Zinc finger and SCAN domain-containing protein 31 (ZSCAN31), Homo sapiens

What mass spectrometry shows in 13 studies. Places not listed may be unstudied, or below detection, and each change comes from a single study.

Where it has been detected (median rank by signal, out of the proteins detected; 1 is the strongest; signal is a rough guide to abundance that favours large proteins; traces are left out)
• blastocyst  no. 4000 of 5800 (1 study)
• MDA-MB-468 cells  no. 7600 of 11000 (1 study)

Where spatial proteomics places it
• nucleus  NCI-H1975 cells, NCI-H2009 cells

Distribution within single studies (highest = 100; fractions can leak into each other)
• MHH-CALL-4 cells 100, COG-LL-402h cells 86, COG-LL-319h cells 82, Kasumi-9 cells 79, down to KARPAS-45 cells 31

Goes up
• FACS-purified hCD45+ hCD33+ leukemic blasts from acute myeloid leukemia | second-passage xenograft vs primary sample | quantified only in Xenograft P2 (n=5)
• human HEK293T cells | chronic heat stress 39 °C for 1 day vs 37 °C, Hsp90α knockout | 1.6x (n=3)
• human MM.1S multiple myeloma cells | YKL-06-102 (24 h) vs DMSO | 1.7x (n=2)
• human U2OS cells | EL133 vs DMSO | 2.6x (n=4)
• human U2OS cells | Bardoxolone vs DMSO | 2.2x (n=4)

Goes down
• CD34-positive hematopoietic stem cells from mobilized peripheral blood of healthy donors, expanded in vitro | 14 days on 2D polystyrene vs day 0 | 3.1x (n=4)
• induced hepatocytes differentiated from human iPSCs in culture vs human induced pluripotent stem cells | induced hepatocytes vs iPSCs, both control | quantified only in iPSC control (n=5)
• human induced pluripotent stem cells differentiated into keratinocytes in culture | day 17 of differentiation vs day 0 | 1.5x (n=5)
• human K562 chronic myeloid leukemia cells and their imatinib-resistant derivative ImR | imatinib-resistant ImR vs parental K562, both drug-free | 2.3x (n=4)

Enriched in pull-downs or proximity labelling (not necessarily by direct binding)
• anti-IGF2BP3 or control IgG immunoprecipitates from human HCT116 cells | anti-IGF2BP3 pull-down vs control IgG, tunicamycin | quantified only in IGF2BP3 tunicamycin (n=3)
• anti-IGF2BP3 or control IgG immunoprecipitates from human HCT116 cells | anti-IGF2BP3 pull-down with RNase wash vs control IgG, DMSO vehicle | quantified only in IGF2BP3 DMSO RNase (n=3)